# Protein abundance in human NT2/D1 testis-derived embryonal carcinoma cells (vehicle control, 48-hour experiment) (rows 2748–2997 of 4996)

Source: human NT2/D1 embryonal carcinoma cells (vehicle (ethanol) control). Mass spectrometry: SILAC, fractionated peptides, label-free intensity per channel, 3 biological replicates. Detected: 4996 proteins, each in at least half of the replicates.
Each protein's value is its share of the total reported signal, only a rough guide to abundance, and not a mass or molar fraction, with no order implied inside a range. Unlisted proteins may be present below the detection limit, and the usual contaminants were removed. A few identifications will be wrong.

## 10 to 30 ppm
AACS (Acetoacetyl-CoA synthetase) [Q86V21]; AAGAB (Alpha- and gamma-adaptin-binding protein p34) [Q6PD74]; AARSD1 (Alanyl-tRNA editing protein Aarsd1) [Q9BTE6]; ABCC6 (ATP-binding cassette sub-family C member 6) [O95255]; ACY1 (Aminoacylase-1) [Q03154]; AKAP8L (A-kinase anchor protein 8-like) [Q9ULX6]; ANKHD1 (Ankyrin repeat and KH domain-containing protein 1) [Q8IWZ3]; AP2S1 (AP-2 complex subunit sigma) [P53680].
ARL6IP5 (PRA1 family protein 3) [O75915]; AS3MT (Arsenite methyltransferase) [Q9HBK9]; ASPH (Aspartyl/asparaginyl beta-hydroxylase) [Q12797]; ASPSCR1 (Tether containing UBX domain for GLUT4) [Q9BZE9]; ATG5 (Autophagy protein 5) [Q9H1Y0]; ATP1B1 (Sodium/potassium-transporting ATPase subunit beta-1) [P05026]; ATP1B4 (Protein ATP1B4) [Q9UN42]; ATP2C1 (Calcium-transporting ATPase type 2C member 1) [P98194].
ATXN2 (Ataxin-2) [Q99700]; BABAM2 (BRISC and BRCA1-A complex member 2) [Q9NXR7]; BCL9 (B-cell CLL/lymphoma 9 protein) [O00512]; C11orf96 (Uncharacterized protein C11orf96) [Q7Z7L8]; C19orf25 (UPF0449 protein C19orf25) [Q9UFG5]; C1orf87 (Uncharacterized protein C1orf87) [Q8N0U7]; C5orf22 (UPF0489 protein C5orf22) [Q49AR2]; C6orf120 (UPF0669 protein C6orf120) [Q7Z4R8].
CA14 (Carbonic anhydrase 14) [Q9ULX7]; CACNA2D1 (Voltage-dependent calcium channel subunit alpha-2/delta-1) [P54289]; CACTIN (Splicing factor Cactin) [Q8WUQ7]; CARD9/STK32C (Caspase recruitment domain-containing protein 9) [Q9H257]; CAST (Calpastatin) [P20810]; CAVIN1 (Caveolae-associated protein 1) [Q6NZI2]; CC2D1B (Coiled-coil and C2 domain-containing protein 1B) [Q5T0F9]; CCDC86 (Coiled-coil domain-containing protein 86) [Q9H6F5].
CD47/TRPV3 (Leukocyte surface antigen CD47) [Q08722]; CDC34 (Ubiquitin-conjugating enzyme E2 R1) [P49427]; CDC42BPA (Serine/threonine-protein kinase MRCK alpha) [Q5VT25]; CDC42BPB (Serine/threonine-protein kinase MRCK beta) [Q9Y5S2]; CDS2 (Phosphatidate cytidylyltransferase 2) [O95674]; CHAF1B (Chromatin assembly factor 1 subunit B) [Q13112]; CHCHD4 (Mitochondrial intermembrane space import and assembly protein 40) [Q8N4Q1]; CHEK2 (Serine/threonine-protein kinase Chk2) [O96017].
CISD1 (CDGSH iron-sulfur domain-containing protein 1) [Q9NZ45]; CMC2 (COX assembly mitochondrial protein 2 homolog) [Q9NRP2]; CNOT11 (CCR4-NOT transcription complex subunit 11) [Q9UKZ1]; COASY (Bifunctional coenzyme A synthase) [Q13057]; COMMD9 (COMM domain-containing protein 9) [Q9P000]; COX6C (Cytochrome c oxidase subunit 6C) [P09669]; CPD (Carboxypeptidase D) [O75976]; CSNK1D (Casein kinase I isoform delta) [P48730].
CSPG5/ZNF500 (Chondroitin sulfate proteoglycan 5) [O95196]; CTSZ (Cathepsin Z) [Q9UBR2]; CWC22 (Pre-mRNA-splicing factor CWC22 homolog) [Q9HCG8]; CYP4Z2P/EN2 (Putative inactive cytochrome P450 family member 4Z2) [Q8N1L4]; DCUN1D5 (DCN1-like protein 5) [Q9BTE7]; DDRGK1 (DDRGK domain-containing protein 1) [Q96HY6]; DDX54 (ATP-dependent RNA helicase DDX54) [Q8TDD1]; DNPH1 (5-hydroxymethyl-dUMP N-hydrolase) [O43598].
DPH5 (Diphthine methyl ester synthase) [Q9H2P9]; DPP9 (Dipeptidyl peptidase 9) [Q86TI2]; DYNC1LI2 (Cytoplasmic dynein 1 light intermediate chain 2) [O43237]; EEF1AKMT3 (EEF1A lysine methyltransferase 3) [Q96AZ1]; EIF1AD (Probable RNA-binding protein EIF1AD) [Q8N9N8]; EIF4EBP2 (Eukaryotic translation initiation factor 4E-binding protein 2) [Q13542]; ELOA (Elongin-A) [Q14241]; EMC7 (Endoplasmic reticulum membrane protein complex subunit 7) [Q9NPA0].
EPHB4 (Ephrin type-B receptor 4) [P54760]; ERAP1 (Endoplasmic reticulum aminopeptidase 1) [Q9NZ08]; ERO1A (ERO1-like protein alpha) [Q96HE7]; EXOC2 (Exocyst complex component 2) [Q96KP1]; FADS1 (Acyl-CoA (8-3)-desaturase) [O60427]; FAM120A (Constitutive coactivator of PPAR-gamma-like protein 1) [Q9NZB2]; FBLIM1 (Filamin-binding LIM protein 1) [Q8WUP2]; FBN2/PARPBP/ZNF280B/… (Fibrillin-2) [P35556].
FCMR (Immunoglobulin mu Fc receptor) [O60667]; FGFR1 (Fibroblast growth factor receptor 1) [P11362]; FMR1 (Fragile X messenger ribonucleoprotein 1) [Q06787]; FNBP1L (Formin-binding protein 1-like) [Q5T0N5]; FTSJ1 (tRNA (cytidine(32)/guanosine(34)-2'-O)-methyltransferase) [Q9UET6]; GAN (Gigaxonin) [Q9H2C0]; GATAD2B (Transcriptional repressor p66-beta) [Q8WXI9]; GCC1 (GRIP and coiled-coil domain-containing protein 1) [Q96CN9].
GINS1 (DNA replication complex GINS protein PSF1) [Q14691]; GIT1 (ARF GTPase-activating protein GIT1) [Q9Y2X7]; GNB4 (Guanine nucleotide-binding protein subunit beta-4) [Q9HAV0]; GNE (Bifunctional UDP-N-acetylglucosamine 2-epimerase/N-acetylmannosamine kinase) [Q9Y223]; GNG12 (Guanine nucleotide-binding protein G(I)/G(S)/G(O) subunit gamma-12) [Q9UBI6]; GNG5 (Guanine nucleotide-binding protein G(I)/G(S)/G(O) subunit gamma-5) [P63218]; GNPNAT1 (Glucosamine 6-phosphate N-acetyltransferase) [Q96EK6]; GOLGA4 (Golgin subfamily A member 4) [Q13439].
GOPC (Golgi-associated PDZ and coiled-coil motif-containing protein) [Q9HD26]; GOSR1 (Golgi SNAP receptor complex member 1) [O95249]; GPN1/OTOL1 (GPN-loop GTPase 1) [Q9HCN4]; GPT2 (Alanine aminotransferase 2) [Q8TD30]; GPX8 (Probable glutathione peroxidase 8) [Q8TED1]; GRB10 (Growth factor receptor-bound protein 10) [Q13322]; GSK3A (Glycogen synthase kinase-3 alpha) [P49840]; GYPC (Glycophorin-C) [P04921].
HDAC7 (Histone deacetylase 7) [Q8WUI4]; HDDC2 (5'-deoxynucleotidase HDDC2) [Q7Z4H3]; HDHD2 (Haloacid dehalogenase-like hydrolase domain-containing protein 2) [Q9H0R4]; HGS (Hepatocyte growth factor-regulated tyrosine kinase substrate) [O14964]; HLCS (Biotin--protein ligase) [P50747]; HLTF (Helicase-like transcription factor) [Q14527]; HPCAL1/HPCA (Hippocalcin-like protein 1) [P37235]; HPF1 (Histone PARylation factor 1) [Q9NWY4].
HRAS (GTPase HRas) [P01112]; IFT27 (Intraflagellar transport protein 27 homolog) [Q9BW83]; ITGA5 (Integrin alpha-5) [P08648]; KCMF1 (E3 ubiquitin-protein ligase KCMF1) [Q9P0J7]; KCTD15 (BTB/POZ domain-containing protein KCTD15) [Q96SI1]; KDM2A (Lysine-specific demethylase 2A) [Q9Y2K7]; KLC2 (Kinesin light chain 2) [Q9H0B6]; LAMTOR3 (Ragulator complex protein LAMTOR3) [Q9UHA4].
LGALSL (Galectin-related protein) [Q3ZCW2]; LIMD1 (LIM domain-containing protein 1) [Q9UGP4]; LIMD2 (LIM domain-containing protein 2) [Q9BT23]; LPCAT3 (Lysophospholipid acyltransferase 5) [Q6P1A2]; LRP4 (Low-density lipoprotein receptor-related protein 4) [O75096]; LZIC (Protein LZIC) [Q8WZA0]; MAP1A (Microtubule-associated protein 1A) [P78559]; MAPRE2 (Microtubule-associated protein RP/EB family member 2) [Q15555].
MCRIP1 (Mapk-regulated corepressor-interacting protein 1) [C9JLW8]; MEAF6 (Chromatin modification-related protein MEAF6) [Q9HAF1]; MED15 (Mediator of RNA polymerase II transcription subunit 15) [Q96RN5]; MED21 (Mediator of RNA polymerase II transcription subunit 21) [Q13503]; MEN1 (Menin) [O00255]; METTL16 (RNA N(6)-adenosine-methyltransferase METTL16) [Q86W50]; MFF (Mitochondrial fission factor) [Q9GZY8]; MIOS (GATOR2 complex protein MIOS) [Q9NXC5].
MORC2 (ATPase MORC2) [Q9Y6X9]; MORC3 (MORC family CW-type zinc finger protein 3) [Q14149]; MTCH1 (Mitochondrial carrier homolog 1) [Q9NZJ7]; MYH14 (Myosin-14) [Q7Z406]; NAV1 (Neuron navigator 1) [Q8NEY1]; NCK1 (SH2/SH3 adapter protein NCK1) [P16333]; NCOR2 (Nuclear receptor corepressor 2) [Q9Y618]; NDE1 (Nuclear distribution protein nudE homolog 1) [Q9NXR1].
NDUFA12 (NADH dehydrogenase [ubiquinone] 1 alpha subcomplex subunit 12) [Q9UI09]; NDUFAF3 (NADH dehydrogenase [ubiquinone] 1 alpha subcomplex assembly factor 3) [Q9BU61]; NECAP1 (Adaptin ear-binding coat-associated protein 1) [Q8NC96]; NEK4 (Serine/threonine-protein kinase Nek4) [P51957]; NFYB (Nuclear transcription factor Y subunit beta) [P25208]; NFYC (Nuclear transcription factor Y subunit gamma) [Q13952]; NKRF (NF-kappa-B-repressing factor) [O15226]; NT5DC1 (5'-nucleotidase domain-containing protein 1) [Q5TFE4].
NUDT15 (Nucleotide triphosphate diphosphatase NUDT15) [Q9NV35]; NUDT16 (U8 snoRNA-decapping enzyme) [Q96DE0]; NUP58 (Nucleoporin p58/p45) [Q9BVL2]; ORC4 (Origin recognition complex subunit 4) [O43929]; OSBPL3 (Oxysterol-binding protein-related protein 3) [Q9H4L5]; PARVA (Alpha-parvin) [Q9NVD7]; PDXP (Chronophin) [Q96GD0]; PINX1 (PIN2/TERF1-interacting telomerase inhibitor 1) [Q96BK5].
PLEKHO2/PLIN4 (Pleckstrin homology domain-containing family O member 2) [Q8TD55]; PLPP3 (Phospholipid phosphatase 3) [O14495]; PMF1 (Polyamine-modulated factor 1) [Q6P1K2]; PML (Protein PML) [P29590]; PMS1 (PMS1 protein homolog 1) [P54277]; POGLUT2 (Protein O-glucosyltransferase 2) [Q6UW63]; POLR3A (DNA-directed RNA polymerase III subunit RPC1) [O14802]; POLR3K (DNA-directed RNA polymerase III subunit RPC10) [Q9Y2Y1].
POTEJ (POTE ankyrin domain family member J) [P0CG39]; PPM1A (Protein phosphatase 1A) [P35813]; PPP2R1B (Serine/threonine-protein phosphatase 2A 65 kDa regulatory subunit A beta isoform) [P30154]; PPWD1 (Peptidylprolyl isomerase domain and WD repeat-containing protein 1) [Q96BP3]; PRC1 (Protein regulator of cytokinesis 1) [O43663]; PRPSAP1 (Phosphoribosyl pyrophosphate synthase-associated protein 1) [Q14558]; PRRC1 (Protein PRRC1) [Q96M27]; PRTFDC1 (Phosphoribosyltransferase domain-containing protein 1) [Q9NRG1].
PSME2 (Proteasome activator complex subunit 2) [Q9UL46]; PTP4A2/PTP4A1 (Protein tyrosine phosphatase type IVA 2) [Q12974]; PUM2 (Pumilio homolog 2) [Q8TB72]; QSOX2 (Sulfhydryl oxidase 2) [Q6ZRP7]; RAB31 (Ras-related protein Rab-31) [Q13636]; RAB4A (Ras-related protein Rab-4A) [P20338]; RAB4B/RDUR (Ras-related protein Rab-4B) [P61018]; RAI14 (Ankycorbin) [Q9P0K7].
RANBP9 (Ran-binding protein 9) [Q96S59]; RBM42 (RNA-binding protein 42) [Q9BTD8]; REPS1 (RalBP1-associated Eps domain-containing protein 1) [Q96D71]; RFC1 (Replication factor C subunit 1) [P35251]; RGPD3/RGPD4 (RanBP2-like and GRIP domain-containing protein 3) [A6NKT7]; SAAL1 (Protein SAAL1) [Q96ER3]; SBNO1 (Protein strawberry notch homolog 1) [A3KN83]; SCOC (Short coiled-coil protein) [Q9UIL1].
SELENOH (Selenoprotein H) [Q8IZQ5]; SEPTIN8 (Septin-8) [Q92599]; SGPL1 (Sphingosine-1-phosphate lyase 1) [O95470]; SLC25A15 (Mitochondrial ornithine transporter 1) [Q9Y619]; SLC5A6 (Sodium-dependent multivitamin transporter) [Q9Y289]; SMAP1 (Stromal membrane-associated protein 1) [Q8IYB5]; SMARCD2 (SWI/SNF-related matrix-associated actin-dependent regulator of chromatin subfamily D member 2) [Q92925]; SMC6 (Structural maintenance of chromosomes protein 6) [Q96SB8].
SMG8 (Nonsense-mediated mRNA decay factor SMG8) [Q8ND04]; SNX4 (Sorting nexin-4) [O95219]; SOAT1 (Sterol O-acyltransferase 1) [P35610]; SPART (Spartin) [Q8N0X7]; SPTLC2 (Serine palmitoyltransferase 2) [O15270]; STAMBP (STAM-binding protein) [O95630]; STK4 (Serine/threonine-protein kinase 4) [Q13043]; STRN3 (Striatin-3) [Q13033].
STRN4 (Striatin-4) [Q9NRL3]; STX3 (Syntaxin-3) [Q13277]; STX5 (Syntaxin-5) [Q13190]; TAF6 (Transcription initiation factor TFIID subunit 6) [P49848]; TBC1D4 (TBC1 domain family member 4) [O60343]; TBC1D5 (TBC1 domain family member 5) [Q92609]; TBCC (Tubulin-specific chaperone C) [Q15814]; TCEAL4 (Transcription elongation factor A protein-like 4) [Q96EI5].
TGS1 (Trimethylguanosine synthase) [Q96RS0]; TIMM23/TIMM23B (Mitochondrial import inner membrane translocase subunit Tim23) [O14925]; TIMM8B (Mitochondrial import inner membrane translocase subunit Tim8 B) [Q9Y5J9]; TIMM9 (Mitochondrial import inner membrane translocase subunit Tim9) [Q9Y5J7]; TINAGL1 (Tubulointerstitial nephritis antigen-like) [Q9GZM7]; TM9SF3 (Transmembrane 9 superfamily member 3) [Q9HD45]; TMED1 (Transmembrane emp24 domain-containing protein 1) [Q13445]; TMEM132A (Transmembrane protein 132A) [Q24JP5].
TMEM205 (Transmembrane protein 205) [Q6UW68]; TMEM214 (Transmembrane protein 214) [Q6NUQ4]; TRAPPC5 (Trafficking protein particle complex subunit 5) [Q8IUR0]; TRIM26 (Tripartite motif-containing protein 26) [Q12899]; TRMT61A (tRNA (adenine(58)-N(1))-methyltransferase catalytic subunit TRMT61A) [Q96FX7]; TSC22D1 (TSC22 domain family protein 1) [Q15714]; TTC27 (Tetratricopeptide repeat protein 27) [Q6P3X3]; TTN (Titin) [Q8WZ42].
TUBA4A (Tubulin alpha-4A chain) [P68366]; UBAC2 (Ubiquitin-associated domain-containing protein 2) [Q8NBM4]; UBE2V2 (Ubiquitin-conjugating enzyme E2 variant 2) [Q15819]; UBL7 (Ubiquitin-like protein 7) [Q96S82]; UPP2 (Uridine phosphorylase 2) [O95045]; USP13 (Ubiquitin carboxyl-terminal hydrolase 13) [Q92995]; UTP3 (Something about silencing protein 10) [Q9NQZ2]; UTP6 (U3 small nucleolar RNA-associated protein 6 homolog) [Q9NYH9].
UVSSA (UV-stimulated scaffold protein A) [Q2YD98]; VAMP8 (Vesicle-associated membrane protein 8) [Q9BV40]; VAV2 (Guanine nucleotide exchange factor VAV2) [P52735]; VIPR1/ACOT11 (Vasoactive intestinal polypeptide receptor 1) [P32241]; VKORC1L1 (Vitamin K epoxide reductase complex subunit 1-like protein 1) [Q8N0U8]; VPS28 (Vacuolar protein sorting-associated protein 28 homolog) [Q9UK41]; VRTN (Vertnin) [Q9H8Y1]; WASHC5 (WASH complex subunit 5) [Q12768].
WDFY1 (WD repeat and FYVE domain-containing protein 1) [Q8IWB7]; WIZ (Protein Wiz) [O95785]; WTAP (Pre-mRNA-splicing regulator WTAP) [Q15007]; WWC2-AS2 (Putative uncharacterized protein WWC2-AS2) [Q96NR7]; YES1 (Tyrosine-protein kinase Yes) [P07947]; ZBTB8OS (Protein archease) [Q8IWT0]; ZNF512 (Zinc finger protein 512) [Q96ME7]; ZNF687 (Zinc finger protein 687) [Q8N1G0].
ZNRD2 (Protein ZNRD2) [O60232]; ZWILCH (Protein zwilch homolog) [Q9H900].